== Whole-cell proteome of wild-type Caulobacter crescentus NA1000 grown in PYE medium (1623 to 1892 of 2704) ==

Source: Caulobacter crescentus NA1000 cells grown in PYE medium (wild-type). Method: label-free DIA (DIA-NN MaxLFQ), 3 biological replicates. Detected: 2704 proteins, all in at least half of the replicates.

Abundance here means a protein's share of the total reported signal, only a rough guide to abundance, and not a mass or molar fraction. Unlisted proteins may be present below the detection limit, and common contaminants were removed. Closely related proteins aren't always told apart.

rank	gene	protein name	share (ppm)
1623	CCNA_00876	7,8-dihydro-8-oxoguanine-triphosphatase	61
1624	CCNA_03665	DctA-YdbH superfamily protein	61
1625	CCNA_03213	Polyhydroxyalkanoic acid system protein	61
1626	CCNA_02595	Zn finger TFIIB-family transcription factor	61
1627	CCNA_02218	DnaJ-like protein djlA	61
1628	CCNA_00030	Ribonuclease T2	61
1629	CCNA_02755	HipB-family transcriptional regulator	61
1630	CCNA_00150	PDZ domain family protein	60
1631	ompW	OmpW family outer membrane cation channel	60
1632	CCNA_01394	Type-4 uracil-DNA glycosylase	60
1633	CCNA_01084	Uncharacterized protein	60
1634	CCNA_01930	ADP-heptose LPS heptosyltransferase	60
1635	potA	Spermidine/putrescine import ATP-binding protein PotA	60
1636	CCNA_01899	DNA polymerase III, delta' subunit	60
1637	CCNA_00103	Gamma-glutamyltranspeptidase	60
1638	fljJ	Flagellin	60
1639	CCNA_01188	FecR family protein	60
1640	ispE	4-diphosphocytidyl-2-C-methyl-D-erythritol kinase	60
1641	priA	Primosomal protein N'	60
1642	coxE	Protoheme IX farnesyltransferase	60
1643	CCNA_02173	ABC transporter ATP-binding protein	60
1644	CCNA_01915	Pseudouridine synthase	59
1645	CCNA_00733	GumN superfamily protein	59
1646	CCNA_03710	Nitrogen regulatory IIA protein	59
1647	CCNA_03788	Thiol:disulfide interchange protein tlpA	59
1648	CCNA_03342	Short-chain acyl-CoA hydrolase	59
1649	CCNA_02415	Xre-family transcriptional regulator	59
1650	CCNA_03555	Esterase lipase family protein	59
1651	CCNA_01911	Glyoxalase family protein	59
1652	CCNA_01080	SbsA Ig-like domain-containing protein	59
1653	CCNA_03574	TonB-dependent receptor	59
1654	xylD	Xylonate dehydratase xylD	59
1655	hfsK	GNAT-family holdfast biogenesis protein HfsK	58
1656	CCNA_01845	Two-component response regulator protein	58
1657	CCNA_02153	Acetylspermidine deacetylase	58
1658	CCNA_03396	PDZ domain trypsin-like serine protease	58
1659	CCNA_01520	Uncharacterized protein	58
1660	CCNA_03215	ARO8 family aminotransferase/HTH DNA-binding protein	58
1661	CCNA_00493	Putative polyketide cyclase-dehydrase/lipid transport protein	58
1662	CCNA_01216	Phosphohydrolase, Icc family	58
1663	CCNA_00361	Hot dog superfamily thioesterase	58
1664	CCNA_01030	Peptidylprolyl isomerase	58
1665	CCNA_02383	Alpha/beta hydrolase family protein	58
1666	CCNA_00698	DUF3617 domain-containing protein	57
1667	fljL	Flagellin	57
1668	CCNA_01846	Histidine kinase	57
1669	CCNA_02676	Uncharacterized protein	57
1670	CCNA_03880	Ligand-binding SRPBCC domain protein	57
1671	mtgA	Biosynthetic peptidoglycan transglycosylase	57
1672	CCNA_03026	Two-component response regulator petR	57
1673	CCNA_01108	Nucleoside-diphosphate-sugar epimerase	56
1674	kidO	Bifunctional regulator KidO	56
1675	CCNA_02137	Endoglucanase H	56
1676	aroK	Shikimate kinase	56
1677	CCNA_00079	MerR-family transcriptional regulator	56
1678	ftsQ	Cell division protein FtsQ	56
1679	crbA	D-alanyl-D-alanine serine-type carboxypeptidase CrbA	56
1680	proC	Pyrroline-5-carboxylate reductase	56
1681	mcsS	Small-conductance mechanosensitive channel mcsS	55
1682	CCNA_00138	TonB-dependent receptor	55
1683	CCNA_02708	Rrf2 family protein	55
1684	CCNA_00407	Acetyltransferase	55
1685	CCNA_01140	PAS-containing EAL phosphodiesterase	55
1686	cenK	Histidine kinase	55
1687	dxr	1-deoxy-D-xylulose 5-phosphate reductoisomerase	55
1688	CCNA_00780	N-formylglutamate deformylase	55
1689	phoR	Histidine kinase	55
1690	CCNA_03167	Lipoprotein	55
1691	CCNA_01025	Uncharacterized protein	55
1692	flbE	Flagellar assembly protein FlbE/FliH	55
1693	kdpE	Two-component response regulator kdpE	55
1694	CCNA_03383	Multidrug/protein/lipid ABC transporter family, ATP-binding and permease protein	55
1695	CCNA_03100	Alkylphosphonate utilization operon protein PhnA	55
1696	CCNA_01539	Pirin family protein	55
1697	CCNA_03493	ADP-ribose pyrophosphatase, nudix family	55
1698	CCNA_02700	Xanthine dehydrogenase accessory protein XdhC	54
1699	CCNA_01029	Alpha-L-rhamnosidase	54
1700	CCNA_00234	WecE-family cell wall biogenesis enzyme	54
1701	CCNA_01897	Metal-dependent hydrolase	54
1702	CCNA_01490	FAD-dependent dehydrogenase	54
1703	CCNA_01502	Conserved membrane spanning protein	54
1704	CCNA_01386	17 kDa surface antigen	54
1705	CCNA_01168	3-oxoadipyl-CoA thiolase	54
1706	CCNA_01925	Aldehyde dehydrogenase	54
1707	CCNA_02734	Serine acetyltransferase	54
1708	CCNA_02912	Prolyl 4-hydroxylase, alpha subunit	54
1709	CCNA_01676	Translocation and assembly module TamB C-terminal domain-containing protein	54
1710	CCNA_01674	Circularly permuted ATP-grasp type 2 protein	54
1711	CCNA_02564	Acyl-CoA dehydrogenase, short-chain specific	53
1712	CCNA_02342	Putative pentapeptide repeat protein	53
1713	CCNA_02679	Conserved transmembrane protein	53
1714	CCNA_00108	Lon endopeptidase-related protein	53
1715	cpaL	TadG/vWA-family protein CpaL	53
1716	CCNA_01912	Protein ydhR	53
1717	CCNA_01118	DUF1491 domain-containing protein	53
1718	CCNA_00784	Peptidoglycan-associated outer membrane lipoprotein	53
1719	CCNA_01302	Acetyltransferase domain protein	53
1720	pssZ	Polyisoprenylphosphate hexose-1-phosphotransferase pssZ	53
1721	smc	Chromosome partition protein Smc	53
1722	CCNA_03749	2-hydroxy-6-oxo-6-phenylhexa-2,4-dienoate hydrolase	53
1723	CCNA_00753	Lysine 2,3-aminomutase	53
1724	CCNA_02088	HesB protein family	53
1725	addB	ATP-dependent nuclease subunit B AddB	53
1726	CCNA_02103	DUF2239 domain-containing protein	53
1727	lpxK	Tetraacyldisaccharide 4'-kinase	53
1728	CCNA_01013	Histidine utilization repressor	53
1729	CCNA_01213	YjgP/YjgQ family membrane permease	53
1730	CCNA_02281	Aminopeptidase N	52
1731	CCNA_01507	Cystine transport system permease protein	52
1732	CCNA_00327	FMN-binding nitroreductase family enzyme	52
1733	ppk1	Polyphosphate kinase	52
1734	cspB	Cold shock protein CspB	52
1735	CCNA_03874	Carboxymethylenebutenolidase	52
1736	anmK	Anhydro-N-acetylmuramic acid kinase	52
1737	CCNA_03453	AcrR-family transcriptional regulator	52
1738	CCNA_03221	Phytoene dehydrogenase	52
1739	nuoA	NADH-quinone oxidoreductase subunit A	52
1740	CCNA_01789	Acetyltransferase, GNAT family	51
1741	mucR1	ROS/MUCR transcriptional regulator MucR1	51
1742	CCNA_00039	DUF2939 domain-containing protein	51
1743	CCNA_01690	MAPEG family membrane protein	51
1744	CCNA_00389	Aminomethyltransferase family protein	51
1745	CCNA_02956	Rhodanese-related sulfurtransferase	51
1746	CCNA_00318	Uncharacterized protein	51
1747	fzlA	FtsZ-localized protein A	51
1748	CCNA_01352	Histidine kinase	51
1749	CCNA_02067	Conserved membrane spanning protein	51
1750	CCNA_02979	Cysteine desulfhydrase/selenocysteine lyase	51
1751	CCNA_02025	Uncharacterized protein	51
1752	nadD	Probable nicotinate-nucleotide adenylyltransferase	51
1753	chvG	Histidine kinase	51
1754	zitP	Zinc-finger pilus regulatory protein ZitP	51
1755	CCNA_03830	Multidrug resistance protein A, efflux pump	51
1756	CCNA_01762	Lipopolysaccharide export system permease protein LptF	51
1757	CCNA_02946	SpsF-related cytidylyltransferase	51
1758	CCNA_02430	UPF0262 protein CCNA_02430	51
1759	CCNA_01075	Beta/gamma crystallin family protein	51
1760	CCNA_01967	Putative pentapeptide repeat protein	51
1761	CCNA_03112	Magnesium and cobalt efflux protein corB	51
1762	CCNA_03047	Probable branched-chain-amino-acid aminotransferase	51
1763	CCNA_01184	MutT/nudix family hydrolase	51
1764	CCNA_03809	Organic solvent resistance transport system permease	51
1765	CCNA_01478	CRP-family transcription regulator	51
1766	CCNA_02563	Acyl-CoA dehydrogenase	50
1767	fixL	Histidine kinase	50
1768	CCNA_03538	NADH-ubiquinone oxidoreductase	50
1769	ruvC	Crossover junction endodeoxyribonuclease RuvC	50
1770	CCNA_03480	Triphenylmethane reductase (TMR)-like protein	50
1771	CCNA_03200	Histidine kinase	50
1772	CCNA_00729	Uncharacterized protein	49
1773	addA	DNA helicase	49
1774	CCNA_02167	Glutathione S-transferase	49
1775	rodA	Peptidoglycan glycosyltransferase MrdB	49
1776	CCNA_00566	Mannonate dehydratase	49
1777	CCNA_00732	GumN superfamily protein	49
1778	cpaG	TadB-related pilus assembly protein CpaG	49
1779	CCNA_01018	D-galactose 1-dehydrogenase	49
1780	CCNA_01672	Transglutaminase-like enzyme	49
1781	CCNA_02474	MarR-family transcriptional regulator	49
1782	CCNA_02982	Porin	49
1783	cpaM	Polysaccharide deacetylase cpaM	49
1784	CCNA_03820	Outer-membrane lipoproteins carrier protein	49
1785	CCNA_02409	Histidine kinase	49
1786	CCNA_02327	Transport permease protein	49
1787	CCNA_03289	HicB-family RNA-binding protein	49
1788	CCNA_02249	Conserved hypothetical cytosolic protein	49
1789	CCNA_01024	Uncharacterized protein	49
1790	fliM	Flagellar motor switch protein FliM	49
1791	CCNA_02138	Magnesium transporter MgtE intracellular domain-containing protein	48
1792	CCNA_03052	Acyltransferase	48
1793	CCNA_00880	ABC-2 type transport system permease protein	48
1794	CCNA_01079	Uncharacterized protein	48
1795	qoxC	Cytochrome bo(3) ubiquinol oxidase subunit 3	48
1796	CCNA_01813	tRNA-dihydrouridine synthase	48
1797	CCNA_02971	Membrane permease	48
1798	dnaG	DNA primase	48
1799	CCNA_03325	Uncharacterized protein	48
1800	hppA	K(+)-insensitive pyrophosphate-energized proton pump	48
1801	CCNA_01366	DUF1289 domain-containing protein	48
1802	CCNA_02184	Competence damage-inducible protein cinA	48
1803	nuoM	NADH-quinone oxidoreductase chain M	48
1804	CCNA_02792	TonB-dependent outer membrane receptor	48
1805	CCNA_00748	Ferrous iron transport protein A	48
1806	CCNA_03583	DUF3553 domain-containing protein	48
1807	CCNA_01068	Glycosyltransferase	48
1808	ntrY	Histidine kinase	48
1809	CCNA_02847	Cytochrome c-type biogenesis protein	48
1810	CCNA_00907	3-oxoacyl-ACP synthase	48
1811	mmcA	SOS-regulated glyoxalase family protein	48
1812	CCNA_00554	Methyltransferase	48
1813	flgH	Flagellar L-ring protein	47
1814	recG	ATP-dependent DNA helicase recG	47
1815	atpC	ATP synthase epsilon chain	47
1816	CCNA_01154	Uncharacterized protein	47
1817	CCNA_02230	Gluconate 2-dehydrogenase	47
1818	cdzC	Killing protein CdzC	47
1819	cpaH	TadC-related pilus assembly protein CpaH	47
1820	chlI	Magnesium chelatase subunit ChlI-like ATPase	47
1821	CCNA_00333	LytTr DNA-binding domain protein	47
1822	CCNA_01417	5-aminolevulinate synthase	47
1823	recF	DNA replication and repair protein RecF	47
1824	CCNA_03610	Methyltransferase	47
1825	moeB	Molybdopterin biosynthesis protein MoeB	47
1826	CCNA_01165	FkbM methyltransferase family protein	47
1827	CCNA_01864	TetR-family transcriptional regulator	47
1828	CCNA_01708	DUF2147 domain-containing protein	47
1829	CCNA_03501	Threonylcarbamoyl-AMP synthase	47
1830	radA	DNA repair protein RadA	47
1831	CCNA_01715	GPH-family phosphatase	46
1832	CCNA_01498	3-hydroxy-3-methylglutaryl CoA synthase	46
1833	CCNA_02269	L-aminopeptidase/D-esterase dmpA	46
1834	CCNA_00881	ABC transporter ATP-binding protein	46
1835	CCNA_02444	N(4)-(Beta-N-acetylglucosaminyl)-L-asparaginase	46
1836	CCNA_03137	Beta-xylanase	46
1837	CCNA_00056	Ribosomal-protein-S18-alanine acetyltransferase	46
1838	CCNA_00811	TetR-family transcriptional regulator	46
1839	hfsE	Polyisoprenylphosphate hexose-1-phosphotransferase hfsE	46
1840	CCNA_00307	Phospholipid-lipopolysaccharide ABC transporter	46
1841	iatP	Inositol ABC transport system, permease protein IatP	46
1842	CCNA_00774	Ring hydroxylating diooxygenase	46
1843	CCNA_00310	3'-phosphoadenosine-5'-phosphosulfate (PAPS) 3'-phosphatase family protein	46
1844	CCNA_02542	DUF6265 domain-containing protein	46
1845	CCNA_02904	GntR-family transcriptional regulator	46
1846	CCNA_03889	Uncharacterized protein	46
1847	hfsD	Polysaccharide secretin protein hfsD	46
1848	CCNA_02807	Nickel-cobalt-cadmium resistance protein NccB	46
1849	CCNA_03385	UPF0260 protein CCNA_03385	46
1850	CCNA_00833	NAD(P)H dehydrogenase (quinone)	46
1851	CCNA_03143	PAS-family sensor histidine kinase	45
1852	CCNA_02659	Two-component receiver domain protein	45
1853	CCNA_00485	Pseudouridine synthase	45
1854	nuoH	NADH-quinone oxidoreductase subunit H	45
1855	CCNA_02367	CelR-family transcriptional regulator	45
1856	CCNA_03003	Two component sensor histidine kinase	45
1857	CCNA_03832	TetR-family transcriptional regulator	45
1858	tatC	Sec-independent protein translocase protein TatC	45
1859	CCNA_02101	Glyoxalase family protein	44
1860	CCNA_03716	LptC-related lipopolysaccharide assembly protein	44
1861	CCNA_00638	Heme:hemopexin-binding protein	44
1862	ftsA	Cell division protein FtsA	44
1863	CCNA_01843	Malate synthase	44
1864	CCNA_00027	PKHD-type hydroxylase CCNA_00027	44
1865	CCNA_02185	Acetolactate synthase	44
1866	mnmC	tRNA 5-methylaminomethyl-2-thiouridine biosynthesis bifunctional protein MnmC	44
1867	CCNA_03092	Cytochrome P450 family protein	44
1868	hfsL	Holdfast glycosyl transferase family 2 protein HfsL	44
1869	CCNA_00567	Alpha-1,2-mannosidase	44
1870	CCNA_03272	Two-component sensor histidine kinase	44
1871	CCNA_01571	Arsenate reductase	44
1872	CCNA_03540	Conserved hypothetical membrane protein	44
1873	CCNA_01605	NADPH-dependent FMN reductase family protein	43
1874	CCNA_03647	Lysophospholipid acyltransferase	43
1875	CCNA_01334	ABC2-family membrane transporter	43
1876	CCNA_03826	Pyocin large subunit family protein	43
1877	CCNA_01980	PEP phosphonomutase related enzyme	43
1878	qor	Quinone oxidoreductase	43
1879	CCNA_01545	NAD(FAD)-utilizing dehydrogenase	43
1880	chrR	Anti-sigma factor, ChrR-family	43
1881	CCNA_01553	Undecaprenyl-phosphate beta-N-acetyl-D-fucosaminephosphotransferase	43
1882	CCNA_00888	MCP-signal associated domain protein	43
1883	recR	Recombination protein RecR	43
1884	leuD	3-isopropylmalate dehydratase small subunit	42
1885	malK	Maltose/maltodextrin transport ATP-binding protein malK	42
1886	CCNA_03989	MarR-family HTH transcriptional regulator / N-acyltransferase	42
1887	CCNA_01939	ADP-ribosylglycohydrolase	42
1888	CCNA_01955	Zinc metalloprotease	42
1889	CCNA_00997	DUF2336 domain-containing protein	42
1890	CCNA_02305	Chorismate mutase	42
1891	CCNA_02132	LacI-family transcriptional regulator	42
1892	CCNA_02809	AcrB-family cation/multidrug efflux pump	42